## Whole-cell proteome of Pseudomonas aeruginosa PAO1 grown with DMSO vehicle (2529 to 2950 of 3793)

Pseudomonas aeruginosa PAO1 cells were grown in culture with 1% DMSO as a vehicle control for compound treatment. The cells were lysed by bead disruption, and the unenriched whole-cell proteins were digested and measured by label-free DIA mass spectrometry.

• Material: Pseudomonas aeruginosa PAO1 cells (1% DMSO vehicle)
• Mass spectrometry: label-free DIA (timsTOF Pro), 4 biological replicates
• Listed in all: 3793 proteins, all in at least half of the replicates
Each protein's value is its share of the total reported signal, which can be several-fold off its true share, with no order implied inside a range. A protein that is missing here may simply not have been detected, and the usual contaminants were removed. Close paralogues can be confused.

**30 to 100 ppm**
symbol	name
alkA	DNA-3-methyladenine glycosidase II
ampDh3	N-acetylmuramoyl-L-alanine amidase
aotQ	Arginine/ornithine transport protein AotQ
aprA	Serralysin
aprD	Alkaline protease secretion ATP-binding protein AprD
arnC	Undecaprenyl-phosphate 4-deoxy-4-formamido-L-arabinose transferase
aruI	Probable 2-ketoarginine decarboxylase AruI
atuF	Geranyl-CoA carboxylase, alpha-subunit (Biotin-containing)
bauR	HTH-type transcriptional activator BauR
bioC	Malonyl-[acyl-carrier protein] O-methyltransferase
cbrA	histidine kinase
cheB2	Protein-glutamate methylesterase/protein-glutamine glutaminase 2
cioA	Cyanide insensitive terminal oxidase
codB	Cytosine permease
creC	histidine kinase
cynS	Cyanate hydratase
cysW	Sulfate transport protein CysW
cysZ	Sulfate transporter CysZ
dctQ	C4-dicarboxylate TRAP transporter small permease protein DctQ
dgcA	DgcA, Dimethylglycine catabolism
dhcR	DhcR, transcriptional regulator
dinG	ATP-dependent DNA helicase DinG
flgH	Flagellar L-ring protein
fruA	Phosphotransferase system transporter fructose-specific IIBC component, FruA
ftsB	Cell division protein FtsB
ftsQ	Cell division protein FtsQ
gbcB	Glycine betaine monooxygenase reductase subunit
gbt	Glycine betaine transmethylase
glcE	Glycolate oxidase subunit GlcE
hscB	Co-chaperone protein HscB homolog
kdpE	Two-component response regulator KdpE
kefB	Glutathione-regulated potassium-efflux system protein KefB
lasI	Acyl-homoserine-lactone synthase
ldhA	D-lactate dehydrogenase (Fermentative)
lhpD	Delta(1)-pyrroline-2-carboxylate/Delta(1)-piperideine-2-carboxylate reductase
lpd3	Dihydrolipoyl dehydrogenase 3
lptA	1-acyl-sn-glycerol-3-phosphate acyltransferase
lpxL	Lipid A biosynthesis acyltransferase
miaA	tRNA dimethylallyltransferase
motB	Chemotaxis protein MotB
motC	MotC
motD	MotD
mraZ	Transcriptional regulator MraZ
murI	Glutamate racemase
nadD	Probable nicotinate-nucleotide adenylyltransferase
narG	nitrate reductase (quinone)
nirF	Protein NirF
nirN	Dihydro-heme d1 dehydrogenase
nuoA2	NADH-quinone oxidoreductase subunit A 2
ospR	OspR
PA0042	Lipoprotein
PA0168	Thymidylate synthase
PA0172	HAMP domain-containing protein
PA0243	Probable transcriptional regulator
PA0285	EAL domain-containing protein
PA0307	DUF6436 domain-containing protein
PA0310	Fe2OG dioxygenase domain-containing protein
PA0339	NRDE family protein
PA0351	Phosphoesterase
PA0535	Probable transcriptional regulator
PA0559	NAD(P)/FAD-dependent oxidoreductase
PA0565	Carboxymuconolactone decarboxylase-like domain-containing protein
PA0574	Fido domain-containing protein
PA0620	Probable bacteriophage protein
PA0698	YbjN domain-containing protein
PA0727	Replication initiation factor
PA0833	OmpA-like domain-containing protein
PA0851	Tryptophan synthase beta chain-like PALP domain-containing protein
PA0906	Probable transcriptional regulator
PA0991	HPt domain-containing protein
PA1006	UPF0033 domain-containing protein
PA1024	NADH:quinone reductase
PA1029	Antitoxin Xre/MbcA/ParS-like toxin-binding domain-containing protein
PA1046	Beta-agarase
PA1048	Probable outer membrane protein
PA1056	Probable NADH dehydrogenase
PA1067	Probable transcriptional regulator
PA1128	Probable transcriptional regulator
PA1139	SCP domain-containing protein
PA1140	Cupin 2 conserved barrel domain-containing protein
PA1141	Probable transcriptional regulator
PA1142	Probable transcriptional regulator
PA1201	Probable transcriptional regulator
PA1296	Probable 2-hydroxyacid dehydrogenase
PA1327	Serine protease
PA1343	Sn-glycerol-3-phosphate transporter
PA1349	YCII-related domain-containing protein
PA1356	Exo-alpha-sialidase
PA1397	Probable two-component response regulator
PA1401	Ester cyclase
PA1465	DUF2802 domain-containing protein
PA1486	S58 family peptidase
PA1487	Probable carbohydrate kinase
PA1488	FAD/NAD(P)-binding domain-containing protein
PA1500	Probable oxidoreductase
PA1513	Urate oxidase N-terminal domain-containing protein
PA1549	Probable cation-transporting P-type ATPase
PA1578	Transmembrane protein
PA1601	Probable aldehyde dehydrogenase
PA1602	Probable oxidoreductase
PA1611	histidine kinase
PA1640	PNPLA domain-containing protein
PA1738	Probable transcriptional regulator
PA1759	Probable transcriptional regulator
PA1760	Probable transcriptional regulator
PA1840	DUF1883 domain-containing protein
PA1881	Probable oxidoreductase
PA1930	Probable chemotaxis transducer
PA1939	Uncharacterized protein
PA1965	Lipoprotein
PA1966	5-carboxymethyl-2-hydroxymuconate isomerase
PA2021	DUF3203 family protein
PA2115	Probable transcriptional regulator
PA2117	ATPase
PA2169	DUF2383 domain-containing protein
PA2171	Hemerythrin-like domain-containing protein
PA2196	Probable transcriptional regulator
PA2198	ABM domain-containing protein
PA2218	Uncharacterized protein PA2218
PA2271	Acetyltransferase PA2271
PA2332	Probable transcriptional regulator
PA2353	Cell division protein ZapE
PA2364	Type VI secretion protein
PA2379	Probable oxidoreductase
PA2408	Probable ATP-binding component of ABC transporter
PA2449	Probable transcriptional regulator
PA2452	Enterochelin esterase N-terminal domain-containing protein
PA2459	CdiIo1
PA2475	Probable cytochrome P450
PA2528	Probable Resistance-Nodulation-Cell Division (RND) efflux membrane fusion protein
PA2550	Probable acyl-CoA dehydrogenase
PA2583	histidine kinase
PA2599	Solute-binding protein family 3/N-terminal domain-containing protein
PA2610	GST C-terminal domain-containing protein
PA2650	Methyltransferase type 11 domain-containing protein
PA2651	AI-2E family transporter
PA2660	Patatin-like phospholipase family protein
PA2691	FAD/NAD(P)-binding domain-containing protein
PA2706	CENP-V/GFA domain-containing protein
PA2729	Uncharacterized protein
PA2820	Uncharacterized protein
PA2824	histidine kinase
PA2858	ABC transporter permease
PA2877	Probable transcriptional regulator
PA2901	DUF4398 domain-containing protein
PA2913	Fe/B12 periplasmic-binding domain-containing protein
PA2918	Probable short-chain dehydrogenase
PA2955	DUF4823 domain-containing protein
PA2956	Radical SAM core domain-containing protein
PA2971	Large ribosomal RNA subunit accumulation protein YceD
PA3054	Peptidase M14 carboxypeptidase A domain-containing protein
PA3066	Isochorismatase-like domain-containing protein
PA3076	Poly(ethylene terephthalate) hydrolase
PA3085	DUF1315 family protein
PA3124	Probable transcriptional regulator
PA3213	Mce/MlaD domain-containing protein
PA3233	Cyclic nucleotide-binding/CBS domain-containing protein
PA3235	DUF485 domain-containing protein
PA3249	Probable transcriptional regulator
PA3254	Probable ATP-binding component of ABC transporter
PA3304	Membrane fusion protein biotin-lipoyl like domain-containing protein
PA3312	Probable 3-hydroxyisobutyrate dehydrogenase
PA3340	Pilus assembly protein FimV
PA3413	YebG family protein
PA3430	Putative aldolase class 2 protein PA3430
PA3488	Tle cognate immunity protein 4 C-terminal domain-containing protein
PA3508	Probable transcriptional regulator
PA3699	Probable transcriptional regulator
PA3761	N-Acetyl-D-Glucosamine phosphotransferase system transporter
PA3766	Probable aromatic amino acid transporter
PA3783	Isochorismatase-like domain-containing protein
PA3881	Multidrug transporter
PA3895	Probable transcriptional regulator
PA3932	Probable transcriptional regulator
PA3941	HAD family hydrolase
PA3949	TIGR03862 family flavoprotein
PA3950	Probable ATP-dependent RNA helicase
PA3967	Globin family profile domain-containing protein
PA4077	Probable transcriptional regulator
PA4118	Periplasmic protein-like protein
PA4170	FAD/NAD(P)-binding domain-containing protein
PA4222	Probable ATP-binding component of ABC transporter
PA4233	Probable major facilitator superfamily (MFS) transporter
PA4288	Probable transcriptional regulator
PA4299	TPR repeat-containing protein PA4299
PA4325	DUF4124 domain-containing protein
PA4331	Probable ferredoxin reductase
PA4374	Probable Resistance-Nodulation-Cell Division (RND) efflux membrane fusion protein
PA4375	Probable Resistance-Nodulation-Cell Division (RND) efflux transporter
PA4396	Probable two-component response regulator
PA4487	DUF2135 domain-containing protein
PA4488	DUF2300 domain-containing protein
PA4535	DUF1780 domain-containing protein
PA4573	Cation transporter
PA4580	NADAR domain-containing protein
PA4703	TfoX C-terminal domain-containing protein
PA4734	ER-bound oxygenase mpaB/mpaB'/Rubber oxygenase catalytic domain-containing protein
PA4766	UPF0125 protein PA4766
PA4769	Probable transcriptional regulator
PA4784	Probable transcriptional regulator
PA4873	Probable heat-shock protein
PA4925	Small-conductance mechanosensitive channel
PA4986	Probable oxidoreductase
PA5020	Probable acyl-CoA dehydrogenase
PA5028	AAA domain-containing protein
PA5109	DUF924 domain-containing protein
PA5135	Divergent polysaccharide deacetylase family protein
PA5150	Probable short-chain dehydrogenase
PA5155	Amino acid (Lysine/arginine/ornithine/histidine/octopine) ABC transporter membrane protein
PA5251	Small-conductance mechanosensitive channel
PA5269	Uncharacterized protein
PA5270	Solute-binding protein family 3/N-terminal domain-containing protein
PA5286	YjbQ family protein
PA5333	DUF4870 domain-containing protein
PA5347	Helicase
PA5446	DUF1127 domain-containing protein
PA5457	Class I SAM-dependent methyltransferase
PA5474	Probable metalloprotease
PA5510	Probable transporter
PA5524	Probable short-chain dehydrogenase
pbpA	Peptidoglycan D,D-transpeptidase MrdA
pchB	Isochorismate pyruvate lyase
pelC	PelC
phnW	2-aminoethylphosphonate--pyruvate transaminase
phoU	Phosphate-specific transport system accessory protein PhoU homolog
phr	Deoxyribodipyrimidine photolyase
pilD	Prepilin leader peptidase/N-methyltransferase
plsB	Glycerol-3-phosphate acyltransferase
pmrB	Sensor protein kinase PmrB
pntB	NAD(P) transhydrogenase subunit beta
poxB	Pyruvate dehydrogenase (Cytochrome)
pqqD	PqqA binding protein
priA	Primosomal protein N'
pstA	Phosphate transport system permease protein PstA
pvdR	Pyoverdine export membrane fusion protein PvdR
queE	7-carboxy-7-deazaguanine synthase
quiP	Acyl-homoserine lactone acylase QuiP
rhlC	Rhamnosyltransferase 2
rlmE	Ribosomal RNA large subunit methyltransferase E
rluE	Ribosomal large subunit pseudouridine synthase E
rnfC	Ion-translocating oxidoreductase complex subunit C
rsmJ	Ribosomal RNA small subunit methyltransferase J
rtcR	Transcriptional regulator RtcR
sbcC	Nuclease SbcCD subunit C
soxB	Sarcosine oxidase beta subunit
spuG	Polyamine transport protein PotH
tadZ	TadZ
thiL	Thiamine-monophosphate kinase
trpF	N-(5'-phosphoribosyl)anthranilate isomerase
tse3	Peptidoglycan muramidase Tse3
tsi4	Immune protein Tsi4
vgrG1c	Type VI secretion system spike protein VgrG1c
wspB	CheW-like domain-containing protein
wspE	histidine kinase
xcpZ	Type II secretion system protein M
xseA	Exodeoxyribonuclease 7 large subunit

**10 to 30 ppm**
gene name	name
acyP	Acylphosphatase
ada	O6-methylguanine-DNA methyltransferase
aguR	Transcriptional regulator AguR
ampD	Beta-lactamase expression regulator AmpD
aphA	Acetylpolyamine amidohydrolase 1
argP	HTH-type transcriptional regulator ArgP
aruR	Transcriptional regulatory protein AruR
atuG	Putative short chain dehydrogenase involved in catabolism of citronellol
birA	Bifunctional ligase/repressor BirA
ccmA	Cytochrome c biogenesis ATP-binding export protein CcmA
cdsA	Phosphatidate cytidylyltransferase
cheD	Probable chemoreceptor glutamine deamidase CheD
cheR2	Chemotaxis protein methyltransferase 2
cif	CFTR inhibitory factor, Cif
cmaX	Divalent cation transporter CmaX
cmoM	tRNA 5-carboxymethoxyuridine methyltransferase
cobB2	NAD-dependent protein deacylase 2
cyoA	Cytochrome bo(3) ubiquinol oxidase subunit 2
dadA2	D-amino acid dehydrogenase 2
fdnH	Formate dehydrogenase iron-sulfur subunit
flgE	Flagellar hook protein FlgE
folA	Dihydrofolate reductase
fosA	Glutathione transferase FosA
glcF	Glycolate oxidase iron-sulfur subunit
glpF	Glycerol uptake facilitator protein
glsA	Glutaminase
hmuV	Hemin import ATP-binding protein HmuV
ilvA2	L-threonine dehydratase
kdpD	histidine kinase
ladS	histidine kinase
mdcD	Malonate decarboxylase beta subunit
nhaB	Na(+)/H(+) antiporter NhaB
nth	Endonuclease III
ntrB	histidine kinase
PA0056	Probable transcriptional regulator
PA0116	HTH hxlR-type domain-containing protein
PA0122	Hemolysin
PA0163	Probable transcriptional regulator
PA0164	Probable gamma-glutamyltranspeptidase
PA0207	Probable transcriptional regulator
PA0369	Uncharacterized protein
PA0510	uroporphyrinogen-III C-methyltransferase
PA0618	Probable bacteriophage protein
PA0726	Zona occludens toxin N-terminal domain-containing protein
PA0799	Probable helicase
PA0834	Phospholipid/glycerol acyltransferase domain-containing protein
PA0841	DegV domain-containing protein
PA0862	TenA family transcriptional regulator
PA0918	Cytochrome b561
PA1057	Na+/H+ antiporter subunit E
PA1059	Na+/H+ antiporter subunit G
PA1065	DUF488 domain-containing protein
PA1089	HAD family hydrolase
PA1137	Probable oxidoreductase
PA1188	CoA transferase
PA1271	Probable tonB-dependent receptor
PA1365	Probable siderophore receptor
PA1377	N-acetyltransferase domain-containing protein
PA1383	Uncharacterized protein
PA1417	Probable decarboxylase
PA1437	Probable two-component response regulator
PA1451	TPM domain-containing protein
PA1472	N-acetyltransferase domain-containing protein
PA1495	N-methyl-d-aspartate receptor nmdar2c subunit
PA1531	Solute-binding protein family 3/N-terminal domain-containing protein
PA1593	Thioesterase domain-containing protein
PA1630	Probable transcriptional regulator
PA1652	Transmembrane protein
PA1679	N-acetyltransferase
PA1732	Transglutaminase-like domain-containing protein
PA1784	Alginate lyase 2 domain-containing protein
PA1811	Probable solute-binding protein
PA1888	Alpha/beta hydrolase
PA1914	DUF2599 domain-containing protein
PA2019	Resistance-Nodulation-Cell Division (RND) multidrug efflux membrane fusion protein
PA2028	Probable transcriptional regulator
PA2034	Methyltransferase domain-containing protein
PA2166	DUF3509 domain-containing protein
PA2411	Probable thioesterase
PA2451	Esterase
PA2455	N-acetyltransferase domain-containing protein
PA2471	Fumarylacetoacetase-like C-terminal domain-containing protein
PA2502	Protein kinase domain-containing protein
PA2533	Probable sodium:alanine symporter
PA2539	Tyrosine specific protein phosphatases domain-containing protein
PA2556	Probable transcriptional regulator
PA2665	Probable transcriptional regulator
PA2711	Probable periplasmic spermidine/putrescine-binding protein
PA2713	HTH hxlR-type domain-containing protein
PA2751	YihY/virulence factor BrkB family protein
PA2753	Acetyl-CoA carboxylase alpha subunit
PA2794	Pseudaminidase
PA2811	Transport permease protein
PA2920	Probable chemotaxis transducer
PA2974	Probable hydrolase
PA3034	Probable transcriptional regulator
PA3035	Probable glutathione S-transferase
PA3119	Methyltransferase type 11 domain-containing protein
PA3135	Probable transcriptional regulator
PA3206	histidine kinase
PA3230	N-acetyltransferase
PA3238	AB hydrolase-1 domain-containing protein
PA3273	Transcriptional regulator
PA3321	Probable transcriptional regulator
PA3334	Probable acyl carrier protein
PA3416	Probable pyruvate dehydrogenase E1 component, beta chain
PA3606	tRNA-uridine aminocarboxypropyltransferase
PA3677	Probable Resistance-Nodulation-Cell Division (RND) efflux membrane fusion protein
PA3853	Probable transferase
PA3854	UPF0213 protein PA3854
PA3938	Probable periplasmic taurine-binding protein
PA3943	SagB/ThcOx family dehydrogenase
PA3985	DUF218 domain-containing protein
PA4027	Solute-binding protein family 3/N-terminal domain-containing protein
PA4066	DUF3299 domain-containing protein
PA4140	FAD-binding PCMH-type domain-containing protein
PA4164	Gamma-glutamylcyclotransferase AIG2-like domain-containing protein
PA4171	Probable protease
PA4218	Probable transporter
PA4223	Probable ATP-binding component of ABC transporter
PA4311	Glycosyltransferase subfamily 4-like N-terminal domain-containing protein
PA4320	DUF4129 domain-containing protein
PA4330	Probable enoyl-CoA hydratase/isomerase
PA4354	HTH arsR-type domain-containing protein
PA4390	Peptide chain release factor RF-3
PA4492	DUF2135 domain-containing protein
PA4513	Probable oxidoreductase
PA4536	MOSC domain-containing protein
PA4610	Copper resistance protein D domain-containing protein
PA4620	2Fe-2S ferredoxin-type domain-containing protein
PA4674	HTH cro/C1-type domain-containing protein
PA4718	Preprotein translocase subunit SecD
PA4753	Probable RNA-binding protein PA4753
PA4887	Probable major facilitator superfamily (MFS) transporter
PA4902	Probable transcriptional regulator
PA4915	Probable chemotaxis transducer
PA4928	UPF0313 protein PA4928
PA5088	Sel1 repeat family protein
PA5179	Probable transcriptional regulator
PA5228	5-formyltetrahydrofolate cyclo-ligase
PA5230	Probable permease of ABC transporter
PA5283	Probable transcriptional regulator
PA5488	Endonuclease/exonuclease/phosphatase domain-containing protein
PA5514	Probable beta-lactamase
PA5515	DUF3301 domain-containing protein
PA5518	Probable potassium efflux transporter
parS	histidine kinase
pdhA	Pyruvate dehydrogenase E1 component subunit alpha
phuR	Heme/hemoglobin uptake outer membrane receptor PhuR
pilV	Type 4 fimbrial biogenesis protein PilV
plcB	Phospholipase C, PlcB
plsX	Phosphate acyltransferase
pmtA	Phospholipid methyltransferase
pqqE	PqqA peptide cyclase
pslJ	PslJ
pvdE	Pyoverdine biosynthesis protein PvdE
recJ	Single-stranded-DNA-specific exonuclease RecJ
rlmF	Ribosomal RNA large subunit methyltransferase F
speE2	Polyamine aminopropyltransferase 2
tadA	TadA ATPase
trpI	HTH-type transcriptional regulator TrpI
ubiX	Flavin prenyltransferase UbiX
ureA	Urease subunit gamma
uvrC	UvrABC system protein C
xcpP	Type II secretion system protein N
xcpS	Type II secretion system protein F